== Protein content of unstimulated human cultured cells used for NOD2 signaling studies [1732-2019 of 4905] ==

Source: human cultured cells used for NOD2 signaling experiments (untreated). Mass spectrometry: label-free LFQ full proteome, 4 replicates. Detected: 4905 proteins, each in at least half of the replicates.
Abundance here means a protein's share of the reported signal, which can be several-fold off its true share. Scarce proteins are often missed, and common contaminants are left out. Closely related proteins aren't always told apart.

Gene	Name	Share (ppm)	Seen in
APBB1IP	Amyloid beta A4 precursor protein-binding family B member 1-interacting protein	62	4/4
CD99	CD99 antigen	62	4/4
SBDS	Ribosome maturation protein SBDS	62	4/4
CCDC47	PAT complex subunit CCDC47	62	4/4
MCMBP	Mini-chromosome maintenance complex-binding protein	62	4/4
GPS1	COP9 signalosome complex subunit 1	62	4/4
EML2	Echinoderm microtubule-associated protein-like 2	62	4/4
WDR82	WD repeat-containing protein 82	62	4/4
TDRD7	Tudor domain-containing protein 7	62	4/4
RFC5	Replication factor C subunit 5	62	4/4
ATG3	Ubiquitin-like-conjugating enzyme ATG3	62	4/4
CDKN2AIP	CDKN2A-interacting protein	62	4/4
GGH	Gamma-glutamyl hydrolase	62	4/4
IKBKG	NF-kappa-B essential modulator	61	4/4
SRSF5	Serine/arginine-rich splicing factor 5	61	4/4
METTL3	N(6)-adenosine-methyltransferase catalytic subunit METTL3	61	4/4
TRIP6	Thyroid receptor-interacting protein 6	61	4/4
COPS5	COP9 signalosome complex subunit 5	61	4/4
CLPB	Mitochondrial disaggregase	61	4/4
PSMD14	26S proteasome non-ATPase regulatory subunit 14	61	4/4
OSBPL8	Oxysterol-binding protein-related protein 8	61	4/4
MSRA	Mitochondrial peptide methionine sulfoxide reductase	61	4/4
DNPEP	Aspartyl aminopeptidase	61	4/4
EXOSC4	Exosome complex component RRP41	61	4/4
ARL6IP5	PRA1 family protein 3	61	4/4
PELP1	Proline-, glutamic acid- and leucine-rich protein 1	61	4/4
PPM1F	Protein phosphatase 1F	61	4/4
GGCT	Gamma-glutamylcyclotransferase	61	4/4
CLASP2	CLIP-associating protein 2	61	4/4
CTNNBL1	Beta-catenin-like protein 1	61	4/4
PTPRJ	Receptor-type tyrosine-protein phosphatase eta	61	4/4
DBN1	Drebrin	61	4/4
CTSD	Cathepsin D	61	4/4
CCDC6	Coiled-coil domain-containing protein 6	61	4/4
GUSB	Beta-glucuronidase	60	4/4
H0YC42	Tumor protein D52	60	4/4
SH3GL1	Endophilin-A2	60	4/4
PTBP3	Polypyrimidine tract-binding protein 3	60	4/4
NUP54	Nucleoporin p54	60	4/4
PAPOLA	Poly(A) polymerase alpha	60	4/4
PIK3CD	Phosphatidylinositol 4,5-bisphosphate 3-kinase catalytic subunit delta isoform	60	4/4
YKT6	Synaptobrevin homolog YKT6	60	4/4
HSDL2	Hydroxysteroid dehydrogenase-like protein 2	60	4/4
RPRD2	Regulation of nuclear pre-mRNA domain-containing protein 2	60	4/4
AQR	RNA helicase aquarius	60	4/4
POLD2	DNA polymerase delta subunit 2	60	4/4
EHHADH	Peroxisomal bifunctional enzyme	60	4/4
ACBD3	Golgi resident protein GCP60	60	4/4
ATP5PF	ATP synthase peripheral stalk subunit F6, mitochondrial	60	4/4
CBX1	Chromobox protein homolog 1	60	4/4
WDFY4	WD repeat- and FYVE domain-containing protein 4	60	4/4
NUP85	Nuclear pore complex protein Nup85	60	4/4
RREB1	Ras-responsive element-binding protein 1	59	4/4
HEBP2	Heme-binding protein 2	59	4/4
SUMO1	Small ubiquitin-related modifier 1	59	4/4
TBL2	Transducin beta-like protein 2	59	4/4
PSMG1	Proteasome assembly chaperone 1	59	4/4
USP9X	Ubiquitin carboxyl-terminal hydrolase 9X	59	4/4
COPZ1	Coatomer subunit zeta-1	59	4/4
SUMO3	Small ubiquitin-related modifier 3	59	4/4
DOK3	Docking protein 3	59	4/4
ROCK1	Rho-associated protein kinase 1	59	4/4
RRS1	Ribosome biogenesis regulatory protein homolog	59	4/4
NAGA	Alpha-N-acetylgalactosaminidase	59	4/4
LCP2	Lymphocyte cytosolic protein 2	59	4/4
COX6C	Cytochrome c oxidase subunit 6C	59	3/4
WDR70	WD repeat-containing protein 70	59	4/4
YTHDF3	YTH domain-containing family protein 3	59	4/4
DPM1	Dolichol-phosphate mannosyltransferase subunit 1	59	4/4
CD38	ADP-ribosyl cyclase/cyclic ADP-ribose hydrolase 1	59	4/4
RAB18	Ras-related protein Rab-18	58	4/4
HERC4	Probable E3 ubiquitin-protein ligase HERC4	58	4/4
MIA3	Transport and Golgi organization protein 1 homolog	58	4/4
MYH14	Myosin-14	58	4/4
DCXR	L-xylulose reductase	58	4/4
CIAO1	Probable cytosolic iron-sulfur protein assembly protein CIAO1	58	4/4
BIRC6	Dual E2 ubiquitin-conjugating enzyme/E3 ubiquitin-protein ligase BIRC6	58	4/4
SRRM1	Serine/arginine repetitive matrix protein 1	58	4/4
WDR3	WD repeat-containing protein 3	58	4/4
TK1	Thymidine kinase, cytosolic	58	4/4
ALDH1L2	Mitochondrial 10-formyltetrahydrofolate dehydrogenase	58	4/4
MOB1A/MOB1B	MOB kinase activator 1A	58	4/4
CHD1L	Chromodomain-helicase-DNA-binding protein 1-like	57	4/4
MMS19	MMS19 nucleotide excision repair protein homolog	57	4/4
DDX20	Probable ATP-dependent RNA helicase DDX20	57	4/4
RAB5B	Ras-related protein Rab-5B	57	4/4
SEC11A	Signal peptidase complex catalytic subunit SEC11A	57	4/4
EIF2B5	Translation initiation factor eIF2B subunit epsilon	57	4/4
TSR1	Pre-rRNA-processing protein TSR1 homolog	57	4/4
RB1	Retinoblastoma-associated protein	57	4/4
TCIRG1	V-type proton ATPase 116 kDa subunit a 3	57	4/4
DHCR24	Delta(24)-sterol reductase	57	4/4
PIN1	Peptidyl-prolyl cis-trans isomerase NIMA-interacting 1	57	4/4
NELFB	Negative elongation factor B	57	4/4
TBCB	Tubulin-folding cofactor B	57	4/4
RFC3	Replication factor C subunit 3	57	4/4
DCK	Deoxycytidine kinase	57	4/4
DENND4A	C-myc promoter-binding protein	57	4/4
PTGES2	Prostaglandin E synthase 2	57	4/4
MAN2A1	Alpha-mannosidase 2	57	4/4
ARHGEF7	Rho guanine nucleotide exchange factor 7	57	4/4
PRKAR1A	cAMP-dependent protein kinase type I-alpha regulatory subunit	56	4/4
LIG1	DNA ligase 1	56	4/4
XAB2	Pre-mRNA-splicing factor SYF1	56	4/4
CAMK2D	Calcium/calmodulin-dependent protein kinase type II subunit delta	56	4/4
PPP1R8	Nuclear inhibitor of protein phosphatase 1	56	4/4
RRP1	Ribosomal RNA processing protein 1 homolog A	56	4/4
DAP3	Small ribosomal subunit protein mS29	56	4/4
DNAJC3	DnaJ homolog subfamily C member 3	56	4/4
SF3B4	Splicing factor 3B subunit 4	56	4/4
DNAJB1	DnaJ homolog subfamily B member 1	56	4/4
SMARCE1	SWI/SNF-related matrix-associated actin-dependent regulator of chromatin subfamily E member 1	56	4/4
ZC3H14	Zinc finger CCCH domain-containing protein 14	56	4/4
DFFA	DNA fragmentation factor subunit alpha	56	4/4
SOD2	Superoxide dismutase [Mn], mitochondrial	55	4/4
PDXDC1	Pyridoxal-dependent decarboxylase domain-containing protein 1	55	4/4
RPS6KA3	Ribosomal protein S6 kinase alpha-3	55	4/4
PEX14	Peroxisomal membrane protein PEX14	55	4/4
VPS26B	Vacuolar protein sorting-associated protein 26B	55	4/4
RING1	E3 ubiquitin-protein ligase RING1	55	4/4
MAGED2	Melanoma-associated antigen D2	55	4/4
INTS3	Integrator complex subunit 3	55	4/4
GRSF1	G-rich sequence factor 1	55	4/4
QKI	KH domain-containing RNA-binding protein QKI	55	4/4
SAFB2	Scaffold attachment factor B2	55	4/4
KPNA3	Importin subunit alpha-4	55	4/4
TRA2A	Transformer-2 protein homolog alpha	55	4/4
AAK1	AP2-associated protein kinase 1	55	4/4
CARD9	Caspase recruitment domain-containing protein 9	55	4/4
MCTS1	Malignant T-cell-amplified sequence 1	55	4/4
ELMO1	Engulfment and cell motility protein 1	55	4/4
FADS1	Acyl-CoA (8-3)-desaturase	55	4/4
PPIP5K2	Inositol hexakisphosphate and diphosphoinositol-pentakisphosphate kinase 2	55	4/4
CD300A	CMRF35-like molecule 8	55	4/4
RAB32	Ras-related protein Rab-32	55	4/4
PLCB3	1-phosphatidylinositol 4,5-bisphosphate phosphodiesterase beta-3	55	4/4
AP3S1	AP-3 complex subunit sigma-1	55	4/4
PIK3R1	Phosphatidylinositol 3-kinase regulatory subunit alpha	55	4/4
CSTF1	Cleavage stimulation factor subunit 1	55	4/4
THBD	Thrombomodulin	54	4/4
MOV10	Helicase MOV-10	54	4/4
CRABP1	Cellular retinoic acid-binding protein 1	54	4/4
NHLRC2	NHL repeat-containing protein 2	54	4/4
POLR2H	DNA-directed RNA polymerases I, II, and III subunit RPABC3	54	4/4
WAS	Actin nucleation-promoting factor WAS	54	4/4
LSM12	Protein LSM12	54	4/4
HSPA14	Heat shock 70 kDa protein 14	54	4/4
SETD3	Actin-histidine N-methyltransferase	54	4/4
KDELR2	ER lumen protein-retaining receptor 2	54	4/4
PPP1CB	Serine/threonine-protein phosphatase PP1-beta catalytic subunit	54	4/4
ATP5MJ	ATP synthase F(0) complex subunit j, mitochondrial	54	4/4
WDHD1	WD repeat and HMG-box DNA-binding protein 1	54	4/4
FIP1L1	Pre-mRNA 3'-end-processing factor FIP1	54	4/4
BTAF1	TATA-binding protein-associated factor 172	54	4/4
RER1	Protein RER1	53	4/4
STK4	Serine/threonine-protein kinase 4	53	4/4
BAX	Apoptosis regulator BAX	53	4/4
PPP1R9B	Neurabin-2	53	4/4
MRPL38	Large ribosomal subunit protein mL38	53	4/4
STING1	Stimulator of interferon genes protein	53	4/4
NQO2	Ribosyldihydronicotinamide dehydrogenase [quinone]	53	4/4
ASH2L	Set1/Ash2 histone methyltransferase complex subunit ASH2	53	4/4
CUL3	Cullin-3	53	4/4
IFI35	Interferon-induced 35 kDa protein	53	4/4
PRTN3	Myeloblastin	53	4/4
C1orf50	Uncharacterized protein C1orf50	53	4/4
NOB1	RNA-binding protein NOB1	53	4/4
RBM28	RNA-binding protein 28	53	4/4
TPX2	Targeting protein for Xklp2	53	4/4
CSTF3	Cleavage stimulation factor subunit 3	53	4/4
HOMER3	Homer protein homolog 3	53	4/4
TARS2	Threonine--tRNA ligase, mitochondrial	53	4/4
HMGN5	High mobility group nucleosome-binding domain-containing protein 5	53	4/4
NOC4L	Nucleolar complex protein 4 homolog	53	4/4
FKBP2	Peptidyl-prolyl cis-trans isomerase FKBP2	52	4/4
PITRM1	Presequence protease, mitochondrial	52	4/4
BPNT2	Golgi-resident adenosine 3',5'-bisphosphate 3'-phosphatase	52	4/4
RSU1	Ras suppressor protein 1	52	4/4
RABGGTA	Geranylgeranyl transferase type-2 subunit alpha	52	4/4
FMNL1	Formin-like protein 1	52	4/4
SMAP	Small acidic protein	52	4/4
SLC16A1	Monocarboxylate transporter 1	52	4/4
PLPPR3	Phospholipid phosphatase-related protein type 3	52	4/4
CCDC88B	Coiled-coil domain-containing protein 88B	52	4/4
NDUFA2	NADH dehydrogenase [ubiquinone] 1 alpha subcomplex subunit 2	52	4/4
GLYR1	Cytokine-like nuclear factor N-PAC	52	4/4
HNRNPH2	Heterogeneous nuclear ribonucleoprotein H2	52	4/4
HDAC2	Histone deacetylase 2	51	4/4
SRA1	Steroid receptor RNA activator 1	51	4/4
NDUFA8	NADH dehydrogenase [ubiquinone] 1 alpha subcomplex subunit 8	51	4/4
SMS	Spermine synthase	51	4/4
ARGLU1	Arginine and glutamate-rich protein 1	51	4/4
UBE2Q1	Ubiquitin-conjugating enzyme E2 Q1	51	4/4
NAMPT	Nicotinamide phosphoribosyltransferase	51	4/4
TMED4	Transmembrane emp24 domain-containing protein 4	51	4/4
GRWD1	Glutamate-rich WD repeat-containing protein 1	51	4/4
TAOK3	Serine/threonine-protein kinase TAO3	51	4/4
MCCC2	Methylcrotonoyl-CoA carboxylase beta chain, mitochondrial	51	4/4
UBAP2	Ubiquitin-associated protein 2	51	4/4
TGOLN2	Trans-Golgi network integral membrane protein 2	51	4/4
COA7	Cytochrome c oxidase assembly factor 7	51	4/4
MTX1	Metaxin-1	51	4/4
AKR1B1	Aldo-keto reductase family 1 member B1	50	4/4
CHID1	Chitinase domain-containing protein 1	50	4/4
CTCF	Transcriptional repressor CTCF	50	4/4
GAK	Cyclin-G-associated kinase	50	4/4
TAPBP	Tapasin	50	4/4
TSFM	Elongation factor Ts, mitochondrial	50	4/4
CPOX	Oxygen-dependent coproporphyrinogen-III oxidase, mitochondrial	50	4/4
MIX23	Protein MIX23	50	4/4
HGS	Hepatocyte growth factor-regulated tyrosine kinase substrate	50	4/4
MON2	Protein MON2 homolog	50	4/4
H6PD	GDH/6PGL endoplasmic bifunctional protein	50	4/4
TTN	Titin	50	4/4
PRKAA1	5'-AMP-activated protein kinase catalytic subunit alpha-1	50	4/4
PCYT1A	Choline-phosphate cytidylyltransferase A	50	4/4
GMPPB	Mannose-1-phosphate guanylyltransferase catalytic subunit beta	50	4/4
RFC4	Replication factor C subunit 4	50	4/4
ETFDH	Electron transfer flavoprotein-ubiquinone oxidoreductase, mitochondrial	50	4/4
ABCD1	ATP-binding cassette sub-family D member 1	50	4/4
IST1	IST1 homolog	50	4/4
KIF2A	Kinesin-like protein KIF2A	50	4/4
MYCBP2	E3 ubiquitin-protein ligase MYCBP2	50	4/4
NRAS	GTPase NRas	50	4/4
NCSTN	Nicastrin	50	4/4
DNAJA3	DnaJ homolog subfamily A member 3, mitochondrial	50	4/4
PRKACA	cAMP-dependent protein kinase catalytic subunit alpha	50	4/4
FNTA	Protein farnesyltransferase/geranylgeranyltransferase type-1 subunit alpha	49	4/4
LRCH4	Leucine-rich repeat and calponin homology domain-containing protein 4	49	4/4
NUP88	Nuclear pore complex protein Nup88	49	4/4
MPP1	55 kDa erythrocyte membrane protein	49	4/4
CTSS	Cathepsin S	49	4/4
STX8	Syntaxin-8	49	4/4
RBM26	RNA-binding protein 26	49	4/4
PSME3IP1	PSME3-interacting protein	49	4/4
SNX1	Sorting nexin-1	49	4/4
SMNDC1	Survival of motor neuron-related-splicing factor 30	49	4/4
NOL6	Nucleolar protein 6	49	4/4
POLR1C	DNA-directed RNA polymerases I and III subunit RPAC1	49	4/4
MICOS13	MICOS complex subunit MIC13	49	4/4
LSM3	U6 snRNA-associated Sm-like protein LSm3	48	4/4
KLC4	Kinesin light chain 4	48	4/4
CDC20	Cell division cycle protein 20 homolog	48	4/4
AUP1	Lipid droplet-regulating VLDL assembly factor AUP1	48	4/4
BLTP3A	Bridge-like lipid transfer protein family member 3A	48	4/4
SNRPF	Small nuclear ribonucleoprotein F	48	4/4
MPI	Mannose-6-phosphate isomerase	48	4/4
RBM17	Splicing factor 45	48	4/4
RCOR1	REST corepressor 1	48	4/4
HAGH	Hydroxyacylglutathione hydrolase, mitochondrial	48	4/4
GABARAP/GABARAPL1	Gamma-aminobutyric acid receptor-associated protein	48	4/4
DPP9	Dipeptidyl peptidase 9	48	4/4
SH3KBP1	SH3 domain-containing kinase-binding protein 1	48	4/4
RAD23A	UV excision repair protein RAD23 homolog A	48	4/4
CYB5A	Cytochrome b5	48	4/4
PML	Protein PML	48	4/4
AGFG1	Arf-GAP domain and FG repeat-containing protein 1	48	4/4
RAB1B/RAB1C	Ras-related protein Rab-1B	48	4/4
REPS1	RalBP1-associated Eps domain-containing protein 1	48	4/4
WASHC2C	WASH complex subunit 2C	48	4/4
DOCK11	Dedicator of cytokinesis protein 11	48	4/4
ZC3H11A	Zinc finger CCCH domain-containing protein 11A	48	4/4
PPME1	Protein phosphatase methylesterase 1	48	4/4
TP53BP1	TP53-binding protein 1	48	4/4
RELA	Transcription factor p65	48	4/4
NKRF	NF-kappa-B-repressing factor	48	4/4
IDH3G	Isocitrate dehydrogenase [NAD] subunit gamma, mitochondrial	47	4/4
ATP2B4	Plasma membrane calcium-transporting ATPase 4	47	4/4
DDX23	Probable ATP-dependent RNA helicase DDX23	47	4/4
DYNLL1	Dynein light chain 1, cytoplasmic	47	4/4
ENOPH1	Enolase-phosphatase E1	47	4/4
EXOC4	Exocyst complex component 4	47	4/4
LAS1L	Ribosomal biogenesis protein LAS1L	47	4/4
WASHC5	WASH complex subunit 5	47	4/4
AKAP1	A-kinase anchor protein 1, mitochondrial	47	4/4
IKBKB	Inhibitor of nuclear factor kappa-B kinase subunit beta	47	4/4
STRN	Striatin	47	4/4
ELF1	ETS-related transcription factor Elf-1	47	4/4
GLS	Glutaminase kidney isoform, mitochondrial	47	4/4
GCLM	Glutamate--cysteine ligase regulatory subunit	47	4/4
HMOX2	Heme oxygenase 2	47	4/4
GGACT	Gamma-glutamylaminecyclotransferase	47	4/4
FAM136A	Protein FAM136A	47	4/4
FANCI	Fanconi anemia group I protein	46	4/4
SCFD1	Sec1 family domain-containing protein 1	46	4/4
HINT2	Adenosine 5'-monophosphoramidase HINT2	46	4/4
RNPS1	RNA-binding protein with serine-rich domain 1	46	4/4
MRPS22	Small ribosomal subunit protein mS22	46	4/4